# APZ42_030507 (Pre-mRNA-splicing factor ATP-dependent RNA Helicase DHX15) in Daphnia magna

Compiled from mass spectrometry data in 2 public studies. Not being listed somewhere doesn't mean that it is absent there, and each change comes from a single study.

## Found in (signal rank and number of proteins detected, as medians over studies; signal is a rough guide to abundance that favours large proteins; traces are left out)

whole organism: rank 1500 of 2300 (1 study)
whole body: rank 2200 of 4400 (1 study)
gut: rank 2700 of 5000 (1 study)